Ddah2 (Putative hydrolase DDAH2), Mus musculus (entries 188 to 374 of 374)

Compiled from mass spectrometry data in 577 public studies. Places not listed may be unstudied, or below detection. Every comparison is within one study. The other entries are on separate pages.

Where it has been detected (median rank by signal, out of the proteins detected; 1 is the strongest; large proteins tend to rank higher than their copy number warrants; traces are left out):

quadriceps muscle — rank 2200 of 4200 (2 studies, 1700 to 2600)
granulosa cells — rank 2000 of 3200 (1 study)
Y1 cells — rank 2000 of 3400 (1 study)
liver — rank 2500 of 5300 (59 studies, middle half 1700 to 3000)
mixed forebrain culture — rank 2000 of 3300 (1 study)
B16-F10 cells — rank 3000 of 7400 (1 study)
calvaria — rank 2400 of 4600 (1 study)
cortical GFP-negative cells — rank 2300 of 3900 (2 studies, 1600 to 3000)
dentate gyrus granule cell layer — rank 2200 of 3700 (1 study)
spinal cord neural stem cells — rank 2700 of 5400 (1 study)
peritoneal exudate cells — rank 2600 of 4700 (1 study)
bone marrow inflammatory monocytes — rank 3100 of 6700 (1 study)
forearm bone — rank 3100 of 6400 (1 study)
pancreatic islets — rank 3000 of 5900 (3 studies, 1700 to 3800)
proximal colon — rank 3100 of 5900 (1 study)
bone marrow-derived macrophages — rank 3200 of 6400 (4 studies, 2800 to 3900)
pelvis — rank 3200 of 6100 (1 study)
femur — rank 3300 of 6200 (1 study)
N9 microglia — rank 3400 of 6300 (1 study)
blood myeloid cells — rank 3400 of 6000 (1 study)
kidney tubules — rank 3500 of 6600 (1 study)
hepatocytes — rank 3600 of 6600 (3 studies, 1700 to 3700)
blood progenitor cells — rank 4000 of 8300 (1 study)
spleen B cells — rank 3500 of 5900 (2 studies, 2700 to 4200)
hippocampal graft (Homo sapiens with Mus musculus) — rank 4000 of 7600 (1 study)
ileum — rank 3600 of 6100 (1 study)
distal colon — rank 3600 of 6000 (1 study)
Th17 cells — rank 4000 of 6000 (1 study)
splenic red pulp macrophages — rank 4100 of 6400 (1 study)
lung adenocarcinoma cells — rank 3800 of 5500 (1 study)
T cells — rank 4500 of 7400 (1 study)
CD4+ T cells — rank 4500 of 7200 (2 studies, 4400 to 4700)
mammary xenograft tumor (Homo sapiens with Mus musculus) — rank 4800 of 8100 (1 study)
B cells — rank 4500 of 7000 (2 studies, 3900 to 5100)
spermatocytes — rank 4500 of 7000 (1 study)
tenocytes — rank 4300 of 6200 (1 study)

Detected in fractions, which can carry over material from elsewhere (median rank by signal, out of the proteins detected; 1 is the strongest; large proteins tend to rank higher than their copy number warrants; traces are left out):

retina outer nuclear layer, outer nuclear layer — rank 180 of 3200 (1 study)
dental epithelium, nucleus — rank 220 of 2000 (1 study)
lung, extracellular vesicles — rank 280 of 2600 (1 study)
frontal cortex, synaptosomes — rank 300 of 3000 (1 study)
sciatic nerve, myelin — rank 180 of 1000 (1 study)
cortical neuron neurites, neurites — rank 430 of 4500 (1 study)
cortical cultures, culture medium (Mus musculus with Human alphaherpesvirus 1) — rank 360 of 2600 (1 study)
striatum, synaptosomes — rank 690 of 7800 (1 study)
lung, nuclear extract — rank 690 of 7400 (1 study)
small intestinal epithelial cells, cytosol — rank 570 of 4900 (1 study)
cortical cultures, culture medium — rank 410 of 2500 (1 study)
astrocytes, culture medium — rank 520 of 3400 (1 study)
cortical neuron soma, soma — rank 700 of 5800 (1 study)
GT1-7 cells, light organelle pellet — rank 570 of 3500 (1 study)
lung, soluble fraction — rank 440 of 1900 (1 study)
brain microvessels, microvascular fragments — rank 1000 of 9100 (1 study)
retina, membranes — rank 690 of 4200 (1 study)
brain and spinal cord, myelin — rank 740 of 4400 (1 study)
dermal microvascular endothelial cells, extracellular vesicles — rank 650 of 3300 (1 study)
lung, insoluble fraction — rank 500 of 2000 (1 study)
retina photoreceptor segments, photoreceptor segments — rank 680 of 3000 (1 study)
tail tendon, soluble fraction — rank 630 of 2600 (1 study)
stem cells, chromatin — rank 860 of 4300 (1 study)
C2C12 cells, cytoplasm — rank 1100 of 6900 (1 study)
hepatic stellate cells, cytosol — rank 770 of 3100 (1 study)
pancreas, soluble fraction — rank 930 of 4000 (1 study)
spinal cord, insoluble fraction — rank 970 of 3800 (1 study)
kidney, nuclear extract — rank 1500 of 7200 (1 study)
brain, synaptoneurosomes — rank 1200 of 4300 (1 study)
brain endothelial cells, extracellular vesicles — rank 1300 of 4900 (1 study)
embryonic stem cells, nucleus — rank 1200 of 4200 (1 study)
gastrocnemius muscle, soluble fraction — rank 1300 of 4300 (1 study)
gonadal white adipocytes, culture medium — rank 1700 of 6900 (1 study)
hippocampus, cytosol — rank 2200 of 7800 (1 study)
cerebral cortex, synaptoneurosomes — rank 2300 of 8600 (1 study)

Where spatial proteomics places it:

plasma membrane (UniProt gives cytoplasm and mitochondrion) — cortical neurons
cytoplasm — liver

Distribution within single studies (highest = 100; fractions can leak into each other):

glomerular endothelial cells 100, mesangial cells 30, podocytes 10
lung 100, kidney 92, thymus 72, spleen 21
tendon 100, muscle-tendon junction 29, skeletal muscle 26
microglia 100, cultured microglia 46
cerebellum 100, hippocampus 22, cerebral cortex 20
lung 100, subcutaneous white adipose tissue 77, gonadal adipose tissue 54, heart 50, down to bone marrow 15
sciatic nerve 100, dorsal root ganglion 35, dorsal spinal cord 19, paw skin 15
fractions of neural stem cells: cytosol 100, whole 49, nucleus 6
cerebellum 100, olfactory bulb 48, septum 45, striatum 41, down to hippocampus 26
fractions of 4T1 cells: small extracellular vesicles 100, large extracellular vesicles 35, blebbisomes 30, 2800 g pellet 18, down to motile vesicles 15

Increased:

secreted proteins in concentrated culture supernatant of mouse 9091 pancreatic cancer cells | trametinib plus nintedanib (3 days) vs untreated | 5.3x (n=3)
secreted proteins in concentrated culture supernatant of mouse 9091 pancreatic cancer cells | trametinib plus nintedanib (7 days) vs untreated | 8.8x (n=3)
splenic B cells from Cd23-cre mice activated for 24 h on CD40L-expressing feeder cells with IL-4 | Eif4a1 knockout vs wild type | 1.7x (n=3)
primary B cells from mouse lymph nodes | MYCi361 vs untreated, both activated | 1.5x (n=3)
splenic CD23+ B cells from mice, purified and stimulated in vitro | TLR9 ligand added vs none, in wild-type B cells stimulated with anti-IgM and anti-CD40 | 2.9x (n=4)
splenic CD23+ B cells from mice, purified and stimulated in vitro | TLR9 ligand added vs none, in Rock1 knockout B cells stimulated with anti-IgM and anti-CD40 | 3x (n=4)
single pre-implantation mouse embryos | mTOR inhibitor (5 days) vs normal E4.5 | 1.6x (n=4)
activated CD8+ T cells isolated from spleen and lymph nodes of mice | D-alpha-hydroxybutyrate vs control | 4.4x (n=3)
mouse E14Tg2a embryonic stem cells | PD0325901 only (CHIR99021 withdrawn) for 3 days vs 2iL | 1.6x (n=3)
mouse E14 embryonic stem cells | mTOR inhibitor (24 h) vs untreated | 1.9x (n=3)
mouse E14 embryonic stem cells | mTOR inhibitor (48 h) vs untreated | 2.8x (n=3)
mouse EPP2 pancreatic cancer cells with doxycycline-induced Cas9 | 50 nM rapamycin (40 h) vs DMSO in Ctu1 knockout cells | 1.6x (n=5)
mouse EPP2 pancreatic cancer cells with doxycycline-induced Cas9 | 50 nM rapamycin (40 h) vs DMSO in Elp3 knockout cells | 1.8x (n=5)
heart tissue of mice | heterozygous Chchd10 mutant knock-in vs wild type | 1.7x (n=4)
hearts of mice | AAV wild-type Rbm20 vs PBS, in wild-type mice | 1.4x (n=4)
kidney of adult mice | unilateral ureteral obstruction vs sham operation | 5.9x (n=5)
quiescent primary lung fibroblasts from mice, grown to confluence in culture | 450 mOsm/l medium vs 350 mOsm/l control, both at 37 °C | 1.3x (n=2)
matrix vesicles isolated from extracellular matrix of MC3T3-E1 mouse osteoblast cultures | day 21 vs day 7 of osteogenic differentiation | 2.6x (n=3)
mouse MH22a hepatoma cells | tirapazamine-resistant subline (kept in 5 µM tirapazamine) vs parental line | 1.6x (n=3)
polysome fraction from neocortex of CD-1 mice | E17 vs E15.5 | 1.5x (n=3)
pancreatic islets of female mice | beta-cell Vps41 knockout vs floxed control | 1.9x (n=3)
primary myoblasts isolated from mouse gastrocnemius muscle and expanded in culture | ERK inhibitor (24 h) vs DMSO | 2x (n=3)
sorted male germ cells from mouse testis | round spermatids vs late diplotene spermatocytes | 7.7x (n=3)
back skin of mice | old vs young | 1.5x (n=4)
superior mesenteric artery of 14-week-old mice | smooth muscle-specific LRP1 knockout vs wild type | 6.4x (n=4)
testis of 11-month-old male mice | human aromatase overexpression (AROM+) vs wild type | 1.5x (n=3)

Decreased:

primary B cells from mouse lymph nodes, activated in culture | LPS + IL-4 stimulation vs naive | 5.7x (n=3)
primary B cells from mouse lymph nodes | activated vs naive | 2.2x (n=3)
CD19+ B cells sorted from lymph nodes of adult C57BL/6 mice | LPS and IL-4 (24 h) vs naive | 2.5x (n=3)
B cells purified from lymph nodes of adult C57BL/6 mice | anti-CD40 + IL-4 (40 h) vs naive | 3.9x (n=3)
B cells purified from lymph nodes of adult C57BL/6 mice | anti-IgM (40 h) vs naive | 5.4x (n=3)
B cells purified from lymph nodes of adult C57BL/6 mice | anti-IgM + anti-CD40 (40 h) vs naive | 8.4x (n=3)
B cells purified from lymph nodes of adult C57BL/6 mice | anti-IgM + anti-CD40 + IL-4 (40 h) vs naive | 5x (n=3)
B cells purified from lymph nodes of adult C57BL/6 mice | anti-IgM + IL-4 (40 h) vs naive | 6.4x (n=3)
membrane fraction of bone marrow cells from INR leukemic mice co-cultured with bone marrow endothelial cells | Compound 27 Elovl1 inhibitor (7 days) vs vehicle | 2.4x (n=3)
sorted CD45-intermediate B220-intermediate IgM-negative pro- and pre-B cell precursors from bone marrow of mice | leukemia with heterozygous mutant IL7R vs control pro/pre-B cells | 2.8x (n=3)
sorted CD45-intermediate B220-intermediate IgM-negative pro- and pre-B cell precursors from bone marrow of mice | leukemia with homozygous mutant IL7R vs control pro/pre-B cells | 6x (n=3)
brain of C57BL/6J mice | 4 weeks vs 1 week of age | 1.8x (n=9)
primary CD4+ T cells from mice transduced with an empty vector | CD3/CD28 activation for 48 h vs non-stimulated, empty vector | 1.6x (n=4)
CD8+ T cells from wild-type mice | CD3/CD28 stimulation for 48 h vs not stimulated, Foxk1 knockout | 3.1x (n=4)
mouse embryonic fibroblasts and early iPSC colonies during reprogramming with Yamanaka factors | CYLD-deficient vs wild-type, day 3 of reprogramming | 1.8x (n=3)
mouse embryonic fibroblasts and early iPSC colonies during reprogramming with Yamanaka factors | CYLD-deficient vs wild-type, day 4 of reprogramming | 4x (n=3)
immortalized mouse embryonic fibroblasts | Clpp knockout vs control, both with non-targeting siRNA | 2x (n=3)
immortalized mouse embryonic fibroblasts | Lonp1 siRNA knockdown (48 h) vs non-targeting siRNA | 1.6x (n=3)
immortalized mouse embryonic fibroblasts | Clpp knockout plus Lonp1 knockdown vs control | 2.8x (n=3)
mouse embryonic stem cells (E14TG2a) differentiated towards epiblast-like cells | 24 h of epiblast-like cell induction vs untreated | 1.7x (n=4)
mouse embryonic stem cells (E14TG2a) differentiated towards epiblast-like cells | 48 h of epiblast-like cell induction vs untreated | 2.1x (n=4)
mouse embryonic stem cells (E14TG2a) differentiated towards epiblast-like cells | 72 h of epiblast-like cell induction vs untreated | 1.6x (n=4)
mouse E14Tg2a embryonic stem cells | epiblast-like stem cells (72 h) vs 2iL ground state | 2.3x (n=3)
mouse E14Tg2a embryonic stem cells | 2iL to serum/LIF for 1 day vs 2iL | 2x (n=3)
mouse E14Tg2a embryonic stem cells | 2iL to serum/LIF for 3 days vs 2iL | 1.9x (n=3)
epiblast-like cells differentiated for 48 h from mouse J1 embryonic stem cells vs naive mouse J1 embryonic stem cells cultured in 2i/LIF | epiblast-like cells (48 h differentiation) vs naive embryonic stem cells, both wild type | 3.1x (n=3)
mouse embryonic stem cell-derived gastruloids | 48 h vs 0 h | 2.2x (n=3)
mouse embryonic stem cell-derived gastruloids | 72 h vs 0 h | 1.8x (n=3)
mouse embryonic stem cell-derived gastruloids | 96 h vs 0 h | 1.7x (n=3)
mouse embryonic stem cell-derived gastruloids | 120 h vs 0 h | 1.9x (n=3)
intestinal epithelial cells isolated from the colon of mice | wild-type Citrobacter rodentium infection vs uninfected | 2.4x (n=2)
kidney of C57BL/6J mice | 4 weeks vs 1 week of age | 2x (n=10)
Lin-negative leukemia stem cells sorted from spleens of leukemic mice | Slc6a6 (TauT) knockout vs wild type | 1.6x (n=5)
mitochondria isolated from liver of adult C3H/HeJ mice | DEN-induced tumor vs nontumor tissue of DEN-treated mice | 3.8x (n=9)
liver of C57BL/6J mice | 4 weeks vs 1 week of age | 1.5x (n=10)
lung tissue of mice | bleomycin vs saline, in Vcan heterozygous mice | 1.6x (n=3)
lung of adult C57BL/6J mice | bleomycin (21 days) vs PBS, in wild type | 1.3x (n=3)
cultured primary mouse mast cells | IgE and IL-33 vs untreated | 1.6x (n=4)
mouse MBEC4 brain microvascular endothelial cells | low arginine vs normal arginine medium, both with DMSO | 1.7x (n=3)
mouse MBEC4 brain microvascular endothelial cells | low arginine vs normal arginine medium, both with GCN2iB | 1.8x (n=3)
mouse embryonic fibroblast (MEF) cells | osmotic stress (sucrose 450 mosm/L, 24 h) vs control medium, both mock transfected | 2.5x (n=5)
mouse embryonic fibroblast (MEF) cells | osmotic stress (sucrose 450 mosm/L, 24 h) vs control medium, both Bpgm knockdown | 1.7x (n=5)
CD11b-positive microglia isolated from cerebrum of mice | APP NL-G-F knock-in vs wild type, 12 months old | 1.7x (n=3)
primary hepatocytes isolated from liver of adult male C57BL/6NTac mice and 2D-cultured vs liver of adult male C57BL/6NTac mice | 24 h 2D culture of primary hepatocytes vs whole liver | 5.2x (n=8)
neural retina of mice | AdipoR1 knockout vs wild type | 1.7x (n=6)
retinas of young adult C57BL/6J mice raised in the dark until P28 then in cyclic light | rd10 retinal degeneration vs wild type | 1.8x (n=6)
back skin of adult mice | imiquimod with vehicle gel vs vehicle gel only | 1.6x (n=6)
testes of adult mice | Mov10l1 conditional knockout vs littermate control | 2x (n=5)

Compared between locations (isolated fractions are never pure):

extracellular vesicles from mouse 4T1 breast cancer cells | MoVes vs small EVs | 5.4x lower (n=3)
extracellular vesicles from mouse 4T1 breast cancer cells | MoVes vs large EVs | 2.4x lower (n=3)
Mus musculus synaptic membranes | cerebellum vs hippocampus, males | 4.9x higher (n=4)
Mus musculus | cerebellum vs frontal cortex | 3.3x higher (n=8)
Mus musculus | GFP-positive interneurons vs GFP-negative cells, both from sham mice | 2.7x higher (n=6)
Mus musculus | GFP-positive interneurons vs GFP-negative cells, both sham | 4.7x higher (n=6)
Mus musculus | cTECs vs mTECs | 1.7x lower (n=3)
Mus musculus | dorsal spinal cord vs dorsal root ganglia | 1.8x lower (n=6)
FACS-sorted cells from mouse embryonic stem cell-derived gastruloids | BFP-positive vs reporter-negative cells | 1.5x lower (n=3)
FACS-sorted cells from mouse embryonic stem cell-derived gastruloids | RFP-positive vs reporter-negative cells | 1.6x higher (n=3)
Mus musculus nuclear extract | kidney vs liver, ZT4 | 7.1x higher (n=3)
Mus musculus nuclear extract | kidney vs liver, ZT7 | 5.3x higher (n=3)
Mus musculus nuclear extract | kidney vs liver, ZT10 | 3x higher (n=3)
Mus musculus | liver vs brain | 2x lower (n=2)
Mus musculus | liver vs brain | 1.4x lower (n=2)
Mus musculus nuclear extract | lung vs liver, ZT7 | 23x higher (n=3)
Mus musculus nuclear extract | lung vs liver, ZT10 | 9.6x higher (n=3)
Mus musculus | mesangial cells vs endothelial cells | 2.7x lower (n=5)
mouse neural stem cells | nucleus vs whole cell input | 7.8x lower (n=4)
mouse neural stem cells | nucleus vs cytosol | 16x lower (n=4)
Mus musculus | sorted mast cells vs total peritoneal exudate cells | 4.7x higher (n=6)
Mus musculus | pDC vs cDC2 | 3.3x higher (n=4)
Mus musculus | podocytes vs endothelial cells | 9.9x lower (n=5)
Mus musculus | preCFU-E vs preMegE, both wild type | 2.4x lower (n=3)
Mus musculus | outer nuclear layer vs photoreceptor segments, in control mice | 4.9x higher (n=6)
heart tissue of mice | right atrium vs right ventricle | 1.6x higher (n=3)
Mus musculus | epithelial cell-enriched fraction vs whole jejunum tissue | 1.8x lower (n=9)
soleus muscle of mice, dissected into parts | tendon vs central muscle | 3.8x higher (n=4)
soleus muscle of mice, dissected into parts | tendon vs muscle-tendon junction | 2.8x higher (n=4)
Mus musculus | thymus vs spleen | 3x higher (n=3)